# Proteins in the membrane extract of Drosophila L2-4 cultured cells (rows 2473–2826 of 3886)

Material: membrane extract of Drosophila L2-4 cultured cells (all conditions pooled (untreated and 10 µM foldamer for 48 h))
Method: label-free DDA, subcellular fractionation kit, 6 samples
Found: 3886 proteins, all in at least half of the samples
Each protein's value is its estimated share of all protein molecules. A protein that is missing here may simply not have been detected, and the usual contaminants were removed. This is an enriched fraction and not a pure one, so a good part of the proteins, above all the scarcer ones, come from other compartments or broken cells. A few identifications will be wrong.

| Gene name | Protein name | Share (ppm) | Detected in |
| --- | --- | --- | --- |
| Vti1a | LD27967p | 15 | 6/6 |
| Aats-ser | Seryl-tRNA synthetase | 15 | 6/6 |
| waw | Translation factor waclaw, mitochondrial | 15 | 6/6 |
| Mvl | Protein Malvolio | 15 | 6/6 |
| Dmel\CG1142 | RE53401p | 15 | 6/6 |
| OXA1L | BcDNA.GH02220 | 15 | 6/6 |
| MED6 | Mediator of RNA polymerase II transcription subunit 6 | 15 | 6/6 |
| l(2)SH0542 | IP20706p | 15 | 6/6 |
| Fit1 | Unc-112-related protein | 15 | 4/6 |
| JhI-26 | Juvenile hormone-inducible protein 26 | 15 | 3/6 |
| CG10517 | Terminal ADP-ribose protein glycohydrolase 2, isoform C | 15 | 6/6 |
| Sf3b1 | Splicing factor 3b subunit 1, isoform A | 15 | 6/6 |
| Rpp25 | FI09323p | 15 | 6/6 |
| fs(1)h | Homeotic protein female sterile | 15 | 6/6 |
| Dmel\CG4957 | Transcriptional regulatory protein | 15 | 6/6 |
| shu | Inactive peptidyl-prolyl cis-trans isomerase shutdown | 15 | 6/6 |
| Gorab | RAB6-interacting golgin | 15 | 6/6 |
| Dmel\CG1407 | Palmitoyltransferase | 15 | 6/6 |
| TBPH | TAR DNA-binding protein 43 | 15 | 6/6 |
| Uros1 | Hydroxymethylbilane hydrolyase [cyclizing] | 14 | 6/6 |
| qkr58E-1 | GH05812p | 14 | 6/6 |
| snama | Something that sticks like glue, isoform A | 14 | 6/6 |
| Dmel\CG14544 | tRNA (adenine(58)-N(1))-methyltransferase catalytic subunit TRMT61A | 14 | 6/6 |
| MED11 | Mediator of RNA polymerase II transcription subunit 11 | 14 | 5/6 |
| Rilpl | RILP-like protein homolog | 14 | 5/6 |
| CSN8 | COP9 signalosome complex subunit 8 | 14 | 4/6 |
| Alg2 | Alpha-1,3/1,6-mannosyltransferase ALG2 | 14 | 6/6 |
| Glg1 | Golgi complex-localized glycoprotein 1, isoform A | 14 | 6/6 |
| MsrA | Peptide methionine sulfoxide reductase | 14 | 6/6 |
| Dmel\CG4645 | Protein YIPF | 14 | 6/6 |
| Dmel\CG11975 | LD32381p | 14 | 6/6 |
| oys | Lysophospholipid acyltransferase 6 | 14 | 6/6 |
| CycK | Cyclin K, isoform A | 14 | 6/6 |
| BEAF-32 | Boundary element associated factor | 14 | 6/6 |
| uzip | Protein unzipped | 14 | 6/6 |
| GCC185 | FI04457p | 14 | 6/6 |
| GstD9 | Glutathione S transferase D9, isoform A | 14 | 6/6 |
| Tsp3A | Tetraspanin | 14 | 6/6 |
| Exo70 | Exocyst complex component 7 | 14 | 6/6 |
| CG12056 | Neuferricin homolog | 14 | 5/6 |
| Rassf | LD40758p | 14 | 6/6 |
| Mob3 | MOB kinase activator-like 3 | 14 | 4/6 |
| Bap60 | Brahma-associated protein of 60 kDa | 14 | 6/6 |
| Dmel\CG3040 | GM01152p | 14 | 6/6 |
| ath | ATP-dependent RNA helicase DHX33 | 14 | 6/6 |
| Ube4B | Ubiquitin conjugation factor E4 B | 14 | 6/6 |
| Noc3 | Nucleolar complex protein 3 | 14 | 6/6 |
| r2d2 | LD06392p | 14 | 6/6 |
| CG16804 | Mevalonate kinase | 14 | 6/6 |
| RalGPS | LD24677p | 14 | 5/6 |
| CG4098-PA | Nudix hydrolase domain-containing protein | 14 | 6/6 |
| anon-21Ca | RE22315p | 14 | 6/6 |
| Rrp45 | Exosome complex component RRP45 | 14 | 6/6 |
| Dmel\CG4592 | Enoyl-CoA delta isomerase 1, mitochondrial | 14 | 5/6 |
| Sec10 | Exocyst complex component 5 | 14 | 6/6 |
| Rrp42 | Ribosomal RNA-processing protein 42 | 14 | 6/6 |
| Tbc1d22 | LD44506p | 14 | 6/6 |
| egl | Egalitarian, isoform B | 14 | 6/6 |
| Exo84 | Exocyst complex component 8 | 14 | 6/6 |
| NtR | NtR, isoform B | 14 | 6/6 |
| Zfrp8 | Zinc finger protein RP-8, isoform A | 14 | 6/6 |
| trio | Trio, isoform A | 14 | 6/6 |
| put | Serine/threonine-protein kinase receptor | 14 | 6/6 |
| Dmel\CG3420 | RE40412p | 14 | 5/6 |
| Irbp18 | GEO08928p1 | 14 | 5/6 |
| BuGZ | Bub3 interacting GLEBS and zinc finger domain protein, isoform A | 14 | 6/6 |
| PGS1 | CDP-diacylglycerol--glycerol-3-phosphate 3-phosphatidyltransferase | 14 | 6/6 |
| betaggt-II | Geranylgeranyl transferase type-2 subunit beta | 13 | 6/6 |
| PRL-1 | PRL-1 phosphatase | 13 | 6/6 |
| Acox57D-p | Acyl-coenzyme A oxidase | 13 | 6/6 |
| hyx | Hyrax | 13 | 6/6 |
| mip130 | LD07342p | 13 | 6/6 |
| Gk | Glycerol kinase | 13 | 6/6 |
| CrebB | Cyclic AMP response element-binding protein B | 13 | 5/6 |
| U3-55K | LD17611p | 13 | 6/6 |
| Dmel\CG17691 | 2-oxoisovalerate dehydrogenase subunit beta, mitochondrial | 13 | 6/6 |
| mRpL54 | Large ribosomal subunit protein mL54 | 13 | 3/6 |
| GatA | Glutamyl-tRNA(Gln) amidotransferase subunit A, mitochondrial | 13 | 6/6 |
| ZnT49B | Solute carrier family 30 member 9 | 13 | 6/6 |
| Heatr1 | HEAT repeat-containing protein 1 homolog | 13 | 6/6 |
| CG8611 | Probable ATP-dependent RNA helicase CG8611 | 13 | 6/6 |
| PIP4K | Phosphatidylinositol 5-phosphate 4-kinase, isoform A | 13 | 6/6 |
| l(2)10685 | NOL1/NOP2/Sun domain family member 4 | 13 | 6/6 |
| CG2159 | GH16843p | 13 | 6/6 |
| AlaRS-m | Alanine--tRNA ligase, mitochondrial | 13 | 6/6 |
| CoRest | REST corepressor | 13 | 6/6 |
| Dmel\CG9018 | Uncharacterized protein, isoform A | 13 | 6/6 |
| Ack | Activated Cdc42 kinase Ack | 13 | 6/6 |
| EP(2)2054 | RNA helicase | 13 | 6/6 |
| Tao | Serine/threonine-protein kinase Tao | 13 | 6/6 |
| CG8399 | Putative ferric-chelate reductase 1 homolog | 13 | 6/6 |
| Shark | Tyrosine-protein kinase Shark | 13 | 6/6 |
| ref(2)P | Protein ref(2)P | 13 | 5/6 |
| Grip84 | Gamma-tubulin complex component 2 homolog | 13 | 6/6 |
| CG10162 | Tr-type G domain-containing protein | 13 | 6/6 |
| GstS1 | Glutathione S-transferase S1 | 13 | 6/6 |
| Col4a1 | Collagen alpha-1(IV) chain | 13 | 6/6 |
| tun | Protein N-terminal glutamine amidohydrolase | 13 | 6/6 |
| RpI12 | DNA-directed RNA polymerase subunit | 13 | 6/6 |
| Dmel\CG5114 | GM02567p | 13 | 6/6 |
| Dmel\CG10132 | GH25853p | 13 | 6/6 |
| Bre1 | E3 ubiquitin-protein ligase Bre1 | 13 | 6/6 |
| su(f) | Protein suppressor of forked | 13 | 6/6 |
| Edc3 | Enhancer of mRNA-decapping protein 3 | 13 | 6/6 |
| Dmel\CG1671 | LD47550p | 13 | 6/6 |
| Dmel\CG10916 | LD46221p | 13 | 6/6 |
| Trs23 | Trafficking protein particle complex subunit | 13 | 6/6 |
| RhoGAP71E | Rho GTPase activating protein at 71E, isoform F | 13 | 6/6 |
| par-1 | Non-specific serine/threonine protein kinase | 13 | 6/6 |
| Dmel\CG11964 | LD41978p | 13 | 6/6 |
| CG7872 | DnaJ homolog subfamily C member 25 homolog | 13 | 6/6 |
| ND-19 | NADH dehydrogenase [ubiquinone] 1 alpha subcomplex subunit 8 | 13 | 6/6 |
| Ttc1 | Tetratricopeptide repeat protein 1 | 13 | 6/6 |
| Tpc1 | Mitochondrial thiamine pyrophosphate carrier | 13 | 6/6 |
| Syx18 | Syntaxin-18 | 13 | 6/6 |
| sxc | Protein O-GlcNAc transferase | 13 | 6/6 |
| hzg | Phosphatase Herzog | 13 | 6/6 |
| XNP | Transcriptional regulator ATRX homolog | 13 | 6/6 |
| cg5800 | RNA helicase | 12 | 6/6 |
| Tsp96F | Tetraspanin | 12 | 6/6 |
| Dmel\CG5567 | FI11325p | 12 | 6/6 |
| Dmel\CG8300 | LP10445p | 12 | 5/6 |
| Lac | Lachesin | 12 | 6/6 |
| Rbpn-5 | LD23155p | 12 | 6/6 |
| CLIP-190 | Restin homolog | 12 | 6/6 |
| Pnn | Pinin, isoform A | 12 | 5/6 |
| NitFhit | Nitrilase and fragile histidine triad fusion protein NitFhit | 12 | 6/6 |
| Mis12 | Mis12 | 12 | 5/6 |
| PolD2 | DNA polymerase delta subunit 2 | 12 | 6/6 |
| Dmel\CG12325 | LD10780p | 12 | 6/6 |
| XRCC1 | FI04011p | 12 | 6/6 |
| scaf6 | LD21442p | 12 | 6/6 |
| RagA-B | GH04846p | 12 | 6/6 |
| Dmel\CG4338 | 18S rRNA aminocarboxypropyltransferase | 12 | 4/6 |
| Dmel\CG8478 | LD23630p | 12 | 6/6 |
| vkg | Viking, isoform A | 12 | 6/6 |
| Pi3K21B | Pi3K21B, isoform B | 12 | 5/6 |
| CG8892-RB | UBX domain-containing protein 7 | 12 | 6/6 |
| BcDNA.GH04978 | PRP4 pre-mRNA-processing factor 4 homolog | 12 | 6/6 |
| Src64B | Tyrosine-protein kinase Src64B | 12 | 6/6 |
| Arl6IP1 | ADP-ribosylation factor-like protein 6-interacting protein 1 | 12 | 3/6 |
| l(1)G0196 | Inositol hexakisphosphate and diphosphoinositol-pentakisphosphate kinase | 12 | 6/6 |
| Polr2A | DNA-directed RNA polymerase II subunit RPB1 | 12 | 6/6 |
| Rbcn-3B | Rabconnectin-3B, isoform A | 12 | 6/6 |
| Tm2 | Tropomyosin-2 | 12 | 6/6 |
| Dmel\CG13671 | GH24192p | 12 | 6/6 |
| CT19169 | GH09241p | 12 | 6/6 |
| Taz | Tafazzin | 12 | 6/6 |
| cbc | Protein CLP1 homolog | 12 | 6/6 |
| PP2C | GM14138p | 12 | 6/6 |
| Mlf | Myeloid leukemia factor | 12 | 6/6 |
| feo | Fascetto | 12 | 6/6 |
| Timmdc1 | Complex I assembly factor TIMMDC1, mitochondrial | 12 | 6/6 |
| Dmel\CG3008 | Serine/threonine-protein kinase RIO3 | 12 | 6/6 |
| Gyk | Glycerol kinase | 12 | 6/6 |
| qkr54B | Quaking related 54B, isoform A | 12 | 6/6 |
| Dmel\CG7806 | LD42916p | 12 | 6/6 |
| snRNP-U1-70K | U1 small nuclear ribonucleoprotein 70 kDa | 12 | 6/6 |
| Dmel\CG8461 | rRNA biogenesis protein RRP36 | 12 | 6/6 |
| ptch | 28S rRNA (uridine-N(3))-methyltransferase | 12 | 6/6 |
| scny | Ubiquitin carboxyl-terminal hydrolase 36 | 12 | 6/6 |
| Hsf | Heat shock factor protein | 12 | 6/6 |
| Cds | Phosphatidate cytidylyltransferase, photoreceptor-specific | 12 | 6/6 |
| flw | Serine/threonine-protein phosphatase beta isoform | 12 | 6/6 |
| Syx16 | Syntaxin 16 | 12 | 5/6 |
| Usp39 | Ubiquitin carboxyl-terminal hydrolase 39 | 12 | 6/6 |
| Dmel\CG3163 | LD24355p | 12 | 6/6 |
| CG3149 | Man(5)GlcNAc(2)-PP-dolichol translocation protein RFT1 | 12 | 6/6 |
| Pdpr | FI22513p1 | 12 | 6/6 |
| Dmel\CG14971 | FI19868p1 | 12 | 6/6 |
| TfIIFalpha | General transcription factor IIF subunit 1 | 12 | 6/6 |
| CG11134 | Probable methylthioribulose-1-phosphate dehydratase | 12 | 6/6 |
| CG9004 | Nucleolar MIF4G domain-containing protein 1 homolog | 12 | 6/6 |
| Dmel\CG41099 | Uncharacterized protein, isoform B | 12 | 6/6 |
| Dmel\CG15879 | AB hydrolase-1 domain-containing protein | 12 | 3/6 |
| Snp | 3'-5' exonuclease Snipper | 12 | 6/6 |
| fs(1)N | Solute carrier family 12 member 8 | 11 | 6/6 |
| aurA | Aurora kinase | 11 | 6/6 |
| Atg5 | Autophagy protein 5 | 11 | 5/6 |
| Nup35 | Nucleoporin Nup35 | 11 | 6/6 |
| ebd1 | Earthbound 1 | 11 | 6/6 |
| dalao | Brahma associated protein 111kD | 11 | 6/6 |
| c11.1 | C11.1, isoform A | 11 | 6/6 |
| dyn-p25 | Dynactin 5, p25 subunit | 11 | 6/6 |
| SF1 | Branchpoint-bridging protein | 11 | 6/6 |
| Snr1 | GH08712p | 11 | 6/6 |
| Mfap1 | Microfibrillar-associated protein 1 | 11 | 5/6 |
| whd | Carnitine O-palmitoyltransferase | 11 | 6/6 |
| LanB2 | Laminin subunit gamma-1 | 11 | 6/6 |
| Hexo2 | Beta-N-acetylhexosaminidase | 11 | 6/6 |
| Reps | RALBP1 associated Eps domain containing, isoform B | 11 | 6/6 |
| Dmel\CG17187 | DnaJ homolog subfamily C member 17 | 11 | 6/6 |
| Dmel\CG12134 | WD repeat-containing protein 89 | 11 | 6/6 |
| Dmel\CG11123 | RH42110p | 11 | 6/6 |
| Dmel\CG6833 | RNA exonuclease 4 | 11 | 6/6 |
| Dmel\CG3448 | RE59279p | 11 | 6/6 |
| Argk2 | Arginine kinase | 11 | 6/6 |
| dally | Division abnormally delayed protein | 11 | 6/6 |
| Dmel\CG14352 | Regulatory protein zeste | 11 | 6/6 |
| PIG-U | LD37974p | 11 | 6/6 |
| fd68A | Fork head transcription factor long isoform | 11 | 6/6 |
| Alg9 | Alpha-1,2-mannosyltransferase Alg9 | 11 | 6/6 |
| Dlg5 | Discs large 5, isoform A | 11 | 6/6 |
| Naus | CTTNBP2 N-terminal-like protein | 11 | 6/6 |
| Dmel\CG2260 | LD41718p | 11 | 6/6 |
| Strica | DREAM | 11 | 6/6 |
| Su(dx) | E3 ubiquitin-protein ligase Su(dx) | 11 | 6/6 |
| Dmel\CG9205 | LD10220p | 11 | 6/6 |
| Dmel\CG5447 | Ras modification protein ERF4 | 11 | 4/6 |
| PolD3 | DNA polymerase delta subunit 3 | 11 | 4/6 |
| C3G | Guanine nucleotide-releasing factor 2 | 11 | 6/6 |
| ND-15 | Complex I-15 kDa | 11 | 4/6 |
| Dmel\CG34195 | Methyltransferase-like protein | 11 | 6/6 |
| Sec71 | LD29171p | 11 | 6/6 |
| CG31957 | Probable RNA-binding protein EIF1AD | 11 | 3/6 |
| Caper | Caper, isoform A | 11 | 6/6 |
| isoQC | Glutaminyl-peptide cyclotransferase | 11 | 6/6 |
| Ciao1 | Probable cytosolic iron-sulfur protein assembly protein Ciao1 | 11 | 6/6 |
| Dmel\CG7275 | DDB1- and CUL4-associated factor 13 | 11 | 6/6 |
| l(2)gd1 | Coiled-coil and C2 domain-containing protein 1-like | 11 | 6/6 |
| Uba3 | Nedd8-activating enzyme E1 catalytic subunit | 11 | 6/6 |
| wcd | U3 small nucleolar RNA-associated protein 18 homolog | 11 | 6/6 |
| Hen1 | Small RNA 2'-O-methyltransferase | 11 | 6/6 |
| CanA-14F | Serine/threonine-protein phosphatase 2B catalytic subunit 3 | 11 | 6/6 |
| cos | Kinesin-like protein costa | 11 | 6/6 |
| Rab3GAP1 | Rab3 GTPase-activating protein catalytic subunit | 11 | 6/6 |
| Tsp42Ea | Tetraspanin | 11 | 5/6 |
| Atg18a | WD repeat domain phosphoinositide-interacting protein 2 | 11 | 6/6 |
| Mettl3 | N(6)-adenosine-methyltransferase MT-A70-like protein | 11 | 6/6 |
| PolE2 | DNA polymerase epsilon subunit 2 | 11 | 6/6 |
| Dmel\CG10195 | RE56218p | 11 | 6/6 |
| Dmel\CG14767 | SD02746p | 11 | 4/6 |
| Dmel\CG9578 | TIP41-like protein | 11 | 6/6 |
| CG14043 | KIF-binding protein | 11 | 6/6 |
| DmRH27 | RNA helicase | 11 | 6/6 |
| Polr2B | DNA-directed RNA polymerase II subunit RPB2 | 11 | 6/6 |
| AdipoR | Adiponectin receptor protein | 11 | 5/6 |
| CG5645 | Protein KRI1 homolog | 11 | 6/6 |
| Dmel\CG2765 | MIP21584p | 11 | 6/6 |
| Atat | Alpha-tubulin N-acetyltransferase 1 | 11 | 5/6 |
| spel1 | DNA mismatch repair protein spellchecker 1 | 11 | 6/6 |
| sud1 | Prolyl 3-hydroxylase sudestada1 | 11 | 6/6 |
| Dbp80 | DEAD-box helicase Dbp80 | 11 | 6/6 |
| Dmel\CG1635 | LD44914p | 11 | 5/6 |
| Nup133 | Nuclear pore complex protein Nup133 | 11 | 6/6 |
| Tango14 | Ditrans,polycis-polyprenyl diphosphate synthase ((2E,6E)-farnesyldiphosphate specific) | 11 | 6/6 |
| Coq9 | Ubiquinone biosynthesis protein COQ9, mitochondrial | 11 | 6/6 |
| Ptpa | Serine/threonine-protein phosphatase 2A activator | 11 | 6/6 |
| Bug22 | Cilia- and flagella-associated protein 20 | 11 | 5/6 |
| EndoG | Endonuclease | 11 | 6/6 |
| PolD1 | DNA polymerase delta catalytic subunit | 11 | 6/6 |
| Ank | Ankyrin, isoform B | 11 | 6/6 |
| ZnT41F | LD05335p | 10 | 6/6 |
| Sec3 | Exocyst complex component 1 | 10 | 6/6 |
| AMPdeam | AMP deaminase | 10 | 6/6 |
| homer | Homer | 10 | 6/6 |
| Nt5c | GH13262p | 10 | 6/6 |
| ric8a | Chaperone Ric-8 | 10 | 6/6 |
| Bhmt | Betaine-homocysteine S-methyltransferase | 10 | 6/6 |
| Dmel\CG10914 | RE23670p | 10 | 6/6 |
| Cyp12d1-d/Cyp12d1-p | Probable cytochrome P450 12d1 distal, mitochondrial | 10 | 6/6 |
| Fitm2 | Acyl-coenzyme A diphosphatase FITM2 | 10 | 6/6 |
| Dmel\CG10550 | Uncharacterized protein, isoform B | 10 | 6/6 |
| Dmel\CG5783 | GH05617p | 10 | 6/6 |
| SCaMC | Short Calcium-binding mitochondrial carrier, isoform D | 10 | 6/6 |
| CDC40 | Pre-mRNA-processing factor 17 | 10 | 6/6 |
| Madm | Nuclear receptor-binding protein homolog | 10 | 6/6 |
| Dg | Dystroglycan | 10 | 6/6 |
| BCAS2 | Pre-mRNA-splicing factor SPF27 | 10 | 6/6 |
| Dmel\CG15908 | Synaptic plasticity regulator PANTS | 10 | 5/6 |
| Q8MMD3 | Epidermal growth factor receptor pathway substrate clone 15, isoform C | 10 | 6/6 |
| Mgat1 | Alpha1,3-mannose beta1,2-N-acetylglucosaminyltransferase 1 | 10 | 6/6 |
| Pitslre | Serine/threonine-protein kinase PITSLRE | 10 | 6/6 |
| Caf1-180 | Chromatin assembly factor 1, p180 subunit | 10 | 6/6 |
| Dmel\CG7889 | FI07229p | 10 | 6/6 |
| Dmel\CG13390 | Mitochondrial ribosome-associated GTPase 2 | 10 | 6/6 |
| Dmel\CG11436 | LD19190p | 10 | 6/6 |
| Dbp73D | Probable ATP-dependent RNA helicase Dbp73D | 10 | 6/6 |
| Ctl1 | Choline transporter-like 1 | 10 | 6/6 |
| alc | Alicorn, isoform B | 10 | 6/6 |
| Polr1B | DNA-directed RNA polymerase I subunit RPA2 | 10 | 6/6 |
| l(1)10Bb | Protein BUD31 homolog | 10 | 3/6 |
| MTA1-like | Metastasis associated 1-like, isoform B | 10 | 6/6 |
| Msh6 | Probable DNA mismatch repair protein Msh6 | 10 | 6/6 |
| Dmel\CG3907 | GH07226p | 10 | 6/6 |
| Dgp-1 | Dgp-1, isoform A | 10 | 6/6 |
| ldbr | Lariat debranching enzyme | 10 | 6/6 |
| svr | Carboxypeptidase D | 10 | 6/6 |
| ECSIT | Evolutionarily conserved signaling intermediate in Toll pathway, mitochondrial | 10 | 6/6 |
| Dmel\CG7139 | Smr domain-containing protein | 10 | 6/6 |
| Kcmf1 | E3 ubiquitin-protein ligase Kcmf1 | 10 | 3/6 |
| Dmel\CG3803 | RE54691p | 10 | 6/6 |
| Pfk | ATP-dependent 6-phosphofructokinase | 10 | 6/6 |
| PolA1 | DNA polymerase alpha catalytic subunit | 10 | 6/6 |
| Pp1alpha-96A | Serine/threonine-protein phosphatase alpha-1 isoform | 10 | 5/6 |
| S2P | Endopeptidase S2P | 10 | 5/6 |
| Ak3 | GTP:AMP phosphotransferase, mitochondrial | 9.9 | 6/6 |
| Dmel\CG6144 | LD37206p | 9.9 | 6/6 |
| foi | Zinc transporter foi | 9.9 | 5/6 |
| MAP1B | Methionine aminopeptidase | 9.9 | 6/6 |
| Liprin-beta | AT31531p | 9.8 | 6/6 |
| CG9776 | Zinc finger matrin-type protein CG9776 | 9.8 | 6/6 |
| Dmel\CG3594 | FI01540p | 9.8 | 5/6 |
| sigmar | Protein salivary glands marred | 9.8 | 5/6 |
| Cog7 | Conserved oligomeric Golgi complex subunit 7 | 9.8 | 6/6 |
| Mettl14 | N(6)-adenosine-methyltransferase non-catalytic subunit METTL14 | 9.7 | 5/6 |
| CG7656-RA | Uncharacterized protein, isoform A | 9.7 | 6/6 |
| salsa | RNA helicase aquarius | 9.7 | 6/6 |
| Ythdf | YTH domain-containing family protein | 9.7 | 6/6 |
| RpI1 | DNA-directed RNA polymerase I subunit RPA1 | 9.7 | 6/6 |
| CG11342 | Probable RNA methyltransferase CG11342 | 9.6 | 6/6 |
| CG3884 | RE21371p | 9.6 | 6/6 |
| Dmel\CG9945 | DDB1- and CUL4-associated factor 11 homolog | 9.6 | 6/6 |
| Dmel\CG5828 | 4-phosphopantetheine phosphatase | 9.6 | 6/6 |
| Sym | Symplekin | 9.6 | 6/6 |
| Dmel\CG14646 | RE35255p | 9.6 | 6/6 |
| Sgsh | N-sulfoglucosamine sulfohydrolase | 9.5 | 6/6 |
| 152078_at | glutaryl-CoA dehydrogenase (ETF) | 9.5 | 6/6 |
| RIOK2 | Non-specific serine/threonine protein kinase | 9.5 | 6/6 |
| Dbp45A | Probable ATP-dependent RNA helicase Dbp45A | 9.5 | 6/6 |
| Larp7 | La ribonucleoprotein domain family member 7 | 9.5 | 6/6 |
| Hpr1 | Hpr1 | 9.5 | 6/6 |
| Dmel\CG11180 | Uncharacterized protein, isoform A | 9.4 | 6/6 |
| cg12129 | LD21545p | 9.4 | 4/6 |
| CG16940-RC | Dis3 like 3-5 exoribonuclease 2, isoform A | 9.4 | 6/6 |
| Rok | Non-specific serine/threonine protein kinase | 9.4 | 6/6 |
| barc | Barricade, isoform A | 9.4 | 6/6 |
| Dph2 | 2-(3-amino-3-carboxypropyl)histidine synthase subunit 2 | 9.4 | 6/6 |
| Arp10 | Actin-related protein 10, isoform A | 9.3 | 6/6 |
| Dmel\CG14883 | FI21838p1 | 9.3 | 6/6 |
| Tgt | Queuine tRNA-ribosyltransferase catalytic subunit | 9.3 | 6/6 |
| JMJD6 | Bifunctional arginine demethylase and lysyl-hydroxylase JMJD6 | 9.3 | 6/6 |
| ncm | Pre-mRNA-splicing factor CWC22 homolog | 9.3 | 6/6 |
| CT11439 | Leucine-rich repeat-containing protein 59 | 9.3 | 6/6 |
| CG30279 | GH11358p | 9.3 | 6/6 |
| Tes | Testin | 9.2 | 6/6 |
| Pxn | Peroxidasin | 9.2 | 6/6 |
| Uxt | GEO12025p1 | 9.2 | 5/6 |
| Dmel\CG2608 | LD19544p | 9.2 | 6/6 |
| CG6136 | Copper homeostasis protein cutC homolog | 9.2 | 6/6 |
| ftz-f1 | Nuclear hormone receptor FTZ-F1 | 9.2 | 5/6 |
| tyf | Twenty-four, isoform B | 9.2 | 6/6 |
| Dmel\CG15814 | FI05221p | 9.2 | 6/6 |
| Dmel\CG3860 | Oxysterol-binding protein | 9.1 | 5/6 |
| Ccdc6 | LD23434p | 9.1 | 6/6 |
| galla-1 | MIP18 family protein galla-1 | 9.1 | 6/6 |
| DNAlig1 | DNA ligase 1 | 9 | 6/6 |
| l(2)k01209 | Uridine kinase | 9 | 6/6 |
| Dmel\CG13185 | Midasin | 9 | 6/6 |
| Atxn10 | Ataxin-10 | 9 | 5/6 |
| Dmel\CG31800 | Uncharacterized protein | 9 | 5/6 |
| Cyp9f3 | Cytochrome P450 9f3 | 9 | 6/6 |
| Q9VA71 | FI19924p1 | 9 | 6/6 |
| kuz | ADAM10 endopeptidase | 9 | 6/6 |